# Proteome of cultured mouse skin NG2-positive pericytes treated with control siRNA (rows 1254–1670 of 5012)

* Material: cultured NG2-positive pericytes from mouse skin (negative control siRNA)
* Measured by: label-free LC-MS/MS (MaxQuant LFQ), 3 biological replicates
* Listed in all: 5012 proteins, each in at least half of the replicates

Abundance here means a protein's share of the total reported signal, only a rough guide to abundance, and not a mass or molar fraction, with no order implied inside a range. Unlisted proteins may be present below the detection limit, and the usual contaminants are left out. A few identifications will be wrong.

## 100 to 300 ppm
Anp32a (Acidic leucine-rich nuclear phosphoprotein 32 family member A); Ap1g1 (AP-1 complex subunit gamma-1); Bag6 (Large proline-rich protein BAG6); Blvra (Biliverdin reductase A); Ccdc47 (PAT complex subunit CCDC47); Dst (Dystonin); Gyg1 (Glycogenin-1); Ilf3 (Interleukin enhancer-binding factor 3); Lamtor3 (Ragulator complex protein LAMTOR3); Mapk3 (Mitogen-activated protein kinase 3); Myl9 (Myosin regulatory light polypeptide 9); Prkacb (cAMP-dependent protein kinase catalytic subunit beta); Rnpep (Aminopeptidase B).
Sod2 (Superoxide dismutase [Mn], mitochondrial); Trim25 (E3 ubiquitin/ISG15 ligase TRIM25).

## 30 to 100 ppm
Aak1 (AP2-associated protein kinase 1); Abcc1 (Multidrug resistance-associated protein 1); Abhd12 (Lysophosphatidylserine lipase ABHD12); Acads (Short-chain specific acyl-CoA dehydrogenase, mitochondrial); Acadsb (Short/branched chain specific acyl-CoA dehydrogenase, mitochondrial); Acat2 (Acetyl-CoA acetyltransferase, cytosolic); Actr1b (Beta-centractin); Ada (Adenosine deaminase); Add1 (Alpha-adducin); Afg2a (ATPase family gene 2 protein homolog A); Agfg1 (Arf-GAP domain and FG repeat-containing protein 1); Ago2 (Protein argonaute-2); Aida (Axin interactor, dorsalization-associated protein); Aifm1 (Apoptosis-inducing factor 1, mitochondrial); Ak3 (GTP:AMP phosphotransferase AK3, mitochondrial); Akr7a2 (Aflatoxin B1 aldehyde reductase member 2).
Alcam (CD166 antigen); Aldh1a2 (Retinal dehydrogenase 2); Aldh1l1 (Cytosolic 10-formyltetrahydrofolate dehydrogenase); Aldh7a1 (Alpha-aminoadipic semialdehyde dehydrogenase); Alyref (THO complex subunit 4); Ano6 (Anoctamin-6); Ap2s1 (AP-2 complex subunit sigma); Ap3m1 (AP-3 complex subunit mu-1); Apbb1ip (Amyloid beta A4 precursor protein-binding family B member 1-interacting protein); Api5 (Apoptosis inhibitor 5); App (Amyloid-beta precursor protein); Appl1 (DCC-interacting protein 13-alpha); Arf5 (ADP-ribosylation factor 5); Arf6 (ADP-ribosylation factor 6); Arfgap1 (ADP-ribosylation factor GTPase-activating protein 1); Arfgap3 (ADP-ribosylation factor GTPase-activating protein 3).
Arhgap10 (Rho GTPase-activating protein 10); Arhgef2 (Rho guanine nucleotide exchange factor 2); Arhgef7 (Rho guanine nucleotide exchange factor 7); Arih1 (E3 ubiquitin-protein ligase ARIH1); Arl3 (ADP-ribosylation factor-like protein 3); Asap1 (Arf-GAP with SH3 domain, ANK repeat and PH domain-containing protein 1); Atg3 (Ubiquitin-like-conjugating enzyme ATG3); Atg7 (Ubiquitin-like modifier-activating enzyme ATG7); Atp13a1 (Endoplasmic reticulum transmembrane helix translocase); Atp2b1 (Plasma membrane calcium-transporting ATPase 1); Atp5f1d (ATP synthase F(1) complex subunit delta, mitochondrial); Atp5me (ATP synthase F(0) complex subunit e, mitochondrial); Atp5mf (ATP synthase F(0) complex subunit f, mitochondrial); Atp5mk (ATP synthase F(0) complex subunit k, mitochondrial); B2m (Beta-2-microglobulin); Bag2 (BAG family molecular chaperone regulator 2).
Bclaf1 (Bcl-2-associated transcription factor 1); Blmh (Bleomycin hydrolase); Brox (BRO1 domain-containing protein BROX); Btf3l4 (Transcription factor BTF3 homolog 4); Bub3 (Mitotic checkpoint protein BUB3); Camk2g (Calcium/calmodulin-dependent protein kinase type II subunit gamma); Cask (Peripheral plasma membrane protein CASK); Casp8 (Caspase-8); Cavin3 (Caveolae-associated protein 3); Ccdc6 (Coiled-coil domain-containing protein 6); Cd2ap (CD2-associated protein); Cd9 (CD9 antigen); Cdc16 (Cell division cycle protein 16 homolog); Cdk1 (Cyclin-dependent kinase 1); Cep170 (Centrosomal protein of 170 kDa); Chchd3 (MICOS complex subunit Mic19).
Chp1 (Calcineurin B homologous protein 1); Clasp1 (CLIP-associating protein 1); Clip1 (CAP-Gly domain-containing linker protein 1); Cltb (Clathrin light chain B); Cnot1 (CCR4-NOT transcription complex subunit 1); Cnpy4 (Protein canopy homolog 4); Cog2 (Conserved oligomeric Golgi complex subunit 2); Cog7 (Conserved oligomeric Golgi complex subunit 7); Cops7a (COP9 signalosome complex subunit 7a); Cox5b (Cytochrome c oxidase subunit 5B, mitochondrial); Cox6c (Cytochrome c oxidase subunit 6C); Cox7a2 (Cytochrome c oxidase subunit 7A2, mitochondrial); Cpped1 (Serine/threonine-protein phosphatase CPPED1); Cpq (Carboxypeptidase Q); Cpt2 (Carnitine O-palmitoyltransferase 2, mitochondrial); Creld2 (Protein disulfide isomerase Creld2).
Crkl (Crk-like protein); Csrp2 (Cysteine and glycine-rich protein 2); Ctbp1 (C-terminal-binding protein 1); Ctbp2 (C-terminal-binding protein 2); Cul1 (Cullin-1); Cul2 (Cullin-2); Cul4a (Cullin-4A); Cul5 (Cullin-5); Cyrib (CYFIP-related Rac1 interactor B); Dad1 (Dolichyl-diphosphooligosaccharide--protein glycosyltransferase subunit DAD1); Dclk1 (Serine/threonine-protein kinase DCLK1); Ddx3y (ATP-dependent RNA helicase DDX3Y); Dhrs1 (Dehydrogenase/reductase SDR family member 1); Diaph1 (Protein diaphanous homolog 1); Dnajc10 (DnaJ homolog subfamily C member 10); Drg1 (Developmentally-regulated GTP-binding protein 1).
Drg2 (Developmentally-regulated GTP-binding protein 2); Dync1li2 (Cytoplasmic dynein 1 light intermediate chain 2); Dynlrb1 (Dynein light chain roadblock-type 1); Echs1 (Enoyl-CoA hydratase, mitochondrial); Ecm1 (Extracellular matrix protein 1); Efemp1 (EGF-containing fibulin-like extracellular matrix protein 1); Ehbp1l1 (EH domain-binding protein 1-like protein 1); Eif2ak2 (Interferon-induced, double-stranded RNA-activated protein kinase); Eif4b (Eukaryotic translation initiation factor 4B); Eif4h (Eukaryotic translation initiation factor 4H); Emc2 (ER membrane protein complex subunit 2); Emd (Emerin); Eml2 (Echinoderm microtubule-associated protein-like 2); Epha2 (Ephrin type-A receptor 2); Eps15 (Epidermal growth factor receptor substrate 15); Eps15l1 (Epidermal growth factor receptor substrate 15-like 1).
Erh (Enhancer of rudimentary homolog); Erlec1 (Endoplasmic reticulum lectin 1); Erlin2 (Erlin-2); Etfdh (Electron transfer flavoprotein-ubiquinone oxidoreductase, mitochondrial); F3 (Tissue factor); Fau (Ubiquitin-like FUBI-ribosomal protein eS30 fusion protein); Fdps (Farnesyl pyrophosphate synthase); Fkbp11 (Peptidyl-prolyl cis-trans isomerase FKBP11); Fndc3a (Fibronectin type-III domain-containing protein 3A); Fndc3b (Fibronectin type III domain-containing protein 3B); Gatd3 (Glutamine amidotransferase-like class 1 domain-containing protein 3, mitochondrial); Gbe1 (1,4-alpha-glucan-branching enzyme); Gbp6 (Guanylate-binding protein 6); Gclm (Glutamate--cysteine ligase regulatory subunit); Gnpda2 (Glucosamine-6-phosphate deaminase 2); Golga2 (Golgin subfamily A member 2).
Golga5 (Golgin subfamily A member 5); Golim4 (Golgi integral membrane protein 4); Grb2 (Growth factor receptor-bound protein 2); Gsdmd (Gasdermin-D); Gsk3b (Glycogen synthase kinase-3 beta); Gsr (Glutathione reductase, mitochondrial); Gss (Glutathione synthetase); Gstm5 (Glutathione S-transferase Mu 5); Gusb (Beta-glucuronidase); Hadh (Hydroxyacyl-coenzyme A dehydrogenase, mitochondrial); Hdac1 (Histone deacetylase 1); Hdhd2 (Haloacid dehalogenase-like hydrolase domain-containing protein 2); Heatr5a (HEAT repeat-containing protein 5A); Hexa (Beta-hexosaminidase subunit alpha); Hexb (Beta-hexosaminidase subunit beta); Hgs (Hepatocyte growth factor-regulated tyrosine kinase substrate).
Hibadh (3-hydroxyisobutyrate dehydrogenase, mitochondrial); Hnrnpdl (Heterogeneous nuclear ribonucleoprotein D-like); Hnrnpul2 (Heterogeneous nuclear ribonucleoprotein U-like protein 2); Hsd17b10 (3-hydroxyacyl-CoA dehydrogenase type-2); Hypk (Huntingtin-interacting protein K); Iah1 (Isoamyl acetate-hydrolyzing esterase 1 homolog); Ide (Insulin-degrading enzyme); Idi1 (Isopentenyl-diphosphate Delta-isomerase 1); Impa1 (Inositol monophosphatase 1); Impact (Protein IMPACT); Inpp1 (Inositol polyphosphate 1-phosphatase); Isyna1 (Inositol-3-phosphate synthase 1); Itch (E3 ubiquitin-protein ligase Itchy); Itga11 (Integrin alpha-11); Itgb5 (Integrin beta-5); Itpa (Inosine triphosphate pyrophosphatase).
Ivl (Involucrin); Jak1 (Tyrosine-protein kinase JAK1); Khdrbs1 (KH domain-containing, RNA-binding, signal transduction-associated protein 1); Kpna2 (Importin subunit alpha-1); Kpna6 (Importin subunit alpha-7); Lin7c (Protein lin-7 homolog C); Lmf2 (Lipase maturation factor 2); Lrrc32 (Transforming growth factor beta activator LRRC32); Lrrc47 (Leucine-rich repeat-containing protein 47); Lxn (Latexin); Ly6e (Lymphocyte antigen 6E); Lypla1 (Acyl-protein thioesterase 1); M6pr (Cation-dependent mannose-6-phosphate receptor); Magohb/Magoh (Protein mago nashi homolog 2); Man2b2 (Epididymis-specific alpha-mannosidase); Map1a (Microtubule-associated protein 1A).
Map2k2 (Dual specificity mitogen-activated protein kinase kinase 2); Map2k4 (Dual specificity mitogen-activated protein kinase kinase 4); Map4k4 (Mitogen-activated protein kinase kinase kinase kinase 4); Mapk14 (Mitogen-activated protein kinase 14); Mat2b (Methionine adenosyltransferase 2 subunit beta); Mcm3 (DNA replication licensing factor MCM3); Mcm6 (DNA replication licensing factor MCM6); Mcm7 (DNA replication licensing factor MCM7); Mcts1/Mcts2 (Malignant T-cell-amplified sequence 1); Me2 (NAD-dependent malic enzyme, mitochondrial); Mesd (LRP chaperone MESD); Mgat1 (Alpha-1,3-mannosyl-glycoprotein 2-beta-N-acetylglucosaminyltransferase); Mia3 (Transport and Golgi organization protein 1 homolog); Mical2 ([F-actin]-monooxygenase MICAL2); Mlkl (Mixed lineage kinase domain-like protein); Mob4 (MOB-like protein phocein).
Mpi (Mannose-6-phosphate isomerase); Mpp1 (55 kDa erythrocyte membrane protein); Mrpl39 (Large ribosomal subunit protein mL39); Mt2 (Metallothionein-2); Mtch2 (Mitochondrial carrier homolog 2); Mtdh (Protein LYRIC); Mtor (Serine/threonine-protein kinase mTOR); Myadm (Myeloid-associated differentiation marker); Mydgf (Myeloid-derived growth factor); Myef2 (Myelin expression factor 2); Myo1b (Unconventional myosin-Ib); Myo5a (Unconventional myosin-Va); Myo9b (Unconventional myosin-IXb); Naa50 (N-alpha-acetyltransferase 50); Nagk (N-acetyl-D-glucosamine kinase); Naxd (ATP-dependent (S)-NAD(P)H-hydrate dehydratase).
Naxe (NAD(P)H-hydrate epimerase); Ncbp1 (Nuclear cap-binding protein subunit 1); Ncstn (Nicastrin); Ndrg1 (Protein NDRG1); Ndufa10 (NADH dehydrogenase [ubiquinone] 1 alpha subcomplex subunit 10, mitochondrial); Ndufa4 (Cytochrome c oxidase subunit NDUFA4); Ndufa8 (NADH dehydrogenase [ubiquinone] 1 alpha subcomplex subunit 8); Ndufa9 (NADH dehydrogenase [ubiquinone] 1 alpha subcomplex subunit 9, mitochondrial); Ndufs2 (NADH dehydrogenase [ubiquinone] iron-sulfur protein 2, mitochondrial); Ndufs3 (NADH dehydrogenase [ubiquinone] iron-sulfur protein 3, mitochondrial); Nectin2 (Nectin-2); Nedd4l (E3 ubiquitin-protein ligase NEDD4-like); Nenf (Neudesin); Ngly1 (Peptide-N(4)-(N-acetyl-beta-glucosaminyl)asparagine amidase); Nherf1 (Na(+)/H(+) exchange regulatory cofactor NHE-RF1); Nid1 (Nidogen-1).
Nif3l1 (NIF3-like protein 1); Nit1 (Deaminated glutathione amidase); Nit2 (Omega-amidase NIT2); Nln (Neurolysin, mitochondrial); Nnmt (Nicotinamide N-methyltransferase); Nras (GTPase NRas); Nsdhl (Sterol-4-alpha-carboxylate 3-dehydrogenase, decarboxylating); Nt5c (5'(3')-deoxyribonucleotidase, cytosolic type); Nudcd1 (NudC domain-containing protein 1); Nudt5 (ADP-sugar pyrophosphatase); Numa1 (Nuclear mitotic apparatus protein 1); Ociad1 (OCIA domain-containing protein 1); Opa1 (Dynamin-like GTPase OPA1, mitochondrial); P3h3 (Prolyl 3-hydroxylase 3); Pafah1b3 (Platelet-activating factor acetylhydrolase IB subunit alpha1); Pak1 (Serine/threonine-protein kinase PAK 1).
Papss2 (Bifunctional 3'-phosphoadenosine 5'-phosphosulfate synthase 2); Pbxip1 (Pre-B-cell leukemia transcription factor-interacting protein 1); Pdap1 (28 kDa heat- and acid-stable phosphoprotein); Pdcd10 (Programmed cell death protein 10); Pdlim2 (PDZ and LIM domain protein 2); Pex19 (Peroxisomal biogenesis factor 19); Pfkm (ATP-dependent 6-phosphofructokinase, muscle type); Pgm2 (Phosphopentomutase); Pgp (Glycerol-3-phosphate phosphatase); Phf11 (PHD finger protein 11); Pigs (GPI-anchor transamidase component PIGS); Pik3r4 (Phosphoinositide 3-kinase regulatory subunit 4); Plcb3 (1-phosphatidylinositol 4,5-bisphosphate phosphodiesterase beta-3); Plpbp (Pyridoxal phosphate homeostasis protein); Pmm2 (Phosphomannomutase 2); Pmpca (Mitochondrial-processing peptidase subunit alpha).
Pofut2 (GDP-fucose protein O-fucosyltransferase 2); Poglut3 (Protein O-glucosyltransferase 3); Polr1c (DNA-directed RNA polymerases I and III subunit RPAC1); Ppa2 (Inorganic pyrophosphatase 2, mitochondrial); Ppm1a (Protein phosphatase 1A); Ppp5c (Serine/threonine-protein phosphatase 5); Ppp6r3 (Serine/threonine-protein phosphatase 6 regulatory subunit 3); Prkaa1 (5'-AMP-activated protein kinase catalytic subunit alpha-1); Prkaca (cAMP-dependent protein kinase catalytic subunit alpha); Prrc2c (Protein PRRC2C); Psmb10 (Proteasome subunit beta type-10); Psme3 (Proteasome activator complex subunit 3); Psph (Phosphoserine phosphatase); Ptbp3 (Polypyrimidine tract-binding protein 3); Ptgs2 (Prostaglandin G/H synthase 2); Ptma (Prothymosin alpha).
Purb (Transcriptional regulator protein Pur-beta); Q91V76 (Ester hydrolase C11orf54 homolog); Qdpr (Dihydropteridine reductase); Rab32 (Ras-related protein Rab-32); Rab3gap2 (Rab3 GTPase-activating protein non-catalytic subunit); Rab5a (Ras-related protein Rab-5A); Rabgap1 (Rab GTPase-activating protein 1); Rae1 (mRNA export factor); Rala (Ras-related protein Ral-A); Raly (RNA-binding protein Raly); Rap2c (Ras-related protein Rap-2c); Rasa3 (Ras GTPase-activating protein 3); Rbm39 (RNA-binding protein 39); Rbmxl1/Rbmx (RNA binding motif protein, X-linked-like-1); Rcc1 (Regulator of chromosome condensation); Reep5 (Receptor expression-enhancing protein 5).
Rer1 (Protein RER1); Rhog (Rho-related GTP-binding protein RhoG); Rpl36 (Large ribosomal subunit protein eL36); Rpl38 (Large ribosomal subunit protein eL38); Rps27 (Small ribosomal subunit protein eS27); Rps6ka3 (Ribosomal protein S6 kinase alpha-3); Rsl1d1 (Ribosomal L1 domain-containing protein 1); Rtn3 (Reticulon-3); Samm50 (Sorting and assembly machinery component 50 homolog); Sbds (Ribosome maturation protein SBDS); Scamp3 (Secretory carrier-associated membrane protein 3); Scyl1 (N-terminal kinase-like protein); Sdf2l1 (Stromal cell-derived factor 2-like protein 1); Sec24a (Protein transport protein Sec24A); Sec61b (Protein transport protein Sec61 subunit beta); Sec61g (Protein transport protein Sec61 subunit gamma).
Sephs1 (Selenide, water dikinase 1); Septin5 (Septin-5); Sf3a1 (Splicing factor 3A subunit 1); Sf3a3 (Splicing factor 3A subunit 3); Sfxn3 (Sideroflexin-3); Sh3d19 (SH3 domain-containing protein 19); Sh3glb2 (Endophilin-B2); Sil1 (Nucleotide exchange factor SIL1); Skic8 (Superkiller complex protein 8); Slc25a1 (Tricarboxylate transport protein, mitochondrial); Slc25a11 (Mitochondrial 2-oxoglutarate/malate carrier protein); Slc25a22 (Mitochondrial glutamate carrier 1); Slk (STE20-like serine/threonine-protein kinase); Snrnp70 (U1 small nuclear ribonucleoprotein 70 kDa); Snrpd2 (Small nuclear ribonucleoprotein Sm D2); Snrpe (Small nuclear ribonucleoprotein E).
Snrpg (Small nuclear ribonucleoprotein G); Snta1 (Alpha-1-syntrophin); Snx12 (Sorting nexin-12); Snx18 (Sorting nexin-18); Snx3 (Sorting nexin-3); Sorbs1 (Sorbin and SH3 domain-containing protein 1); Spag9 (C-Jun-amino-terminal kinase-interacting protein 4); Spart (Spartin); Spdl1 (Protein Spindly); Specc1l (Cytospin-A); Sqor (Sulfide:quinone oxidoreductase, mitochondrial); Sqstm1 (Sequestosome-1); Srp68 (Signal recognition particle subunit SRP68); Srpra (Signal recognition particle receptor subunit alpha); Srsf2 (Serine/arginine-rich splicing factor 2); Srsf5 (Serine/arginine-rich splicing factor 5).
Srsf7 (Serine/arginine-rich splicing factor 7); Ssrp1 (FACT complex subunit SSRP1); Stat2 (Signal transducer and activator of transcription 2); Stom (Stomatin); Stoml2 (Stomatin-like protein 2, mitochondrial); Strn (Striatin); Stt3b (Dolichyl-diphosphooligosaccharide--protein glycosyltransferase subunit STT3B); Stx12 (Syntaxin-12); Suox (Sulfite oxidase, mitochondrial); Syap1 (Synapse-associated protein 1); Synj2 (Synaptojanin-2); Tap1 (Antigen peptide transporter 1); Tapbp (Tapasin); Tbc1d1 (TBC1 domain family member 1); Tbc1d15 (TBC1 domain family member 15); Tbc1d8b (TBC1 domain family member 8B).
Tbcd (Tubulin-specific chaperone D); Tbl1x (F-box-like/WD repeat-containing protein TBL1X); Tcaf2 (TRPM8 channel-associated factor 2); Tecr (Very-long-chain enoyl-CoA reductase); Tgfb1i1 (Transforming growth factor beta-1-induced transcript 1 protein); Thrap3 (Thyroid hormone receptor-associated protein 3); Tinagl1 (Tubulointerstitial nephritis antigen-like); Tiprl (TIP41-like protein); Tmed3 (Transmembrane emp24 domain-containing protein 3); Tmed4 (Transmembrane emp24 domain-containing protein 4); Tmtc3 (Protein O-mannosyl-transferase TMTC3); Tomm22 (Mitochondrial import receptor subunit TOM22 homolog); Tomm34 (Mitochondrial import receptor subunit TOM34); Top1 (DNA topoisomerase 1); Tor1aip2 (Torsin-1A-interacting protein 2); Tpp1 (Tripeptidyl-peptidase 1).
Tra2b (Transformer-2 protein homolog beta); Trim16 (Tripartite motif-containing protein 16); Trim47 (E3 ubiquitin-protein ligase TRIM47); Triobp (TRIO and F-actin-binding protein); Trip12 (E3 ubiquitin-protein ligase TRIP12); Trnt1 (CCA tRNA nucleotidyltransferase 1, mitochondrial); Tsnax (Translin-associated protein X); Ttbk2 (Tau-tubulin kinase 2); Ttc39b (Tetratricopeptide repeat protein 39B); Tubg1/Tubg2 (Tubulin gamma-1 chain); Uba3 (NEDD8-activating enzyme E1 catalytic subunit); Uba5 (Ubiquitin-like modifier-activating enzyme 5); Ube2m (NEDD8-conjugating enzyme Ubc12); Ube2o ((E3-independent) E2 ubiquitin-conjugating enzyme UBE2O); Ube2z (Ubiquitin-conjugating enzyme E2 Z); Ube3a (Ubiquitin-protein ligase E3A).
Ube4b (Ubiquitin conjugation factor E4 B); Ubqln2 (Ubiquilin-2); Uchl5 (Ubiquitin carboxyl-terminal hydrolase isozyme L5); Ufsp2 (Ufm1-specific protease 2); Umps (Uridine 5'-monophosphate synthase); Uqcrfs1 (Cytochrome b-c1 complex subunit Rieske, mitochondrial); Usp15 (Ubiquitin carboxyl-terminal hydrolase 15); Usp7 (Ubiquitin carboxyl-terminal hydrolase 7); Utp20 (Small subunit processome component 20 homolog); Vps26b (Vacuolar protein sorting-associated protein 26B); Vps41 (Vacuolar protein sorting-associated protein 41 homolog); Washc5 (WASH complex subunit 5); Wdr11 (WD repeat-containing protein 11); Wls (Protein wntless homolog); Xpo5 (Exportin-5); Xrn2 (5'-3' exoribonuclease 2).
Yap1 (Transcriptional coactivator YAP1); Zbp1 (Z-DNA-binding protein 1).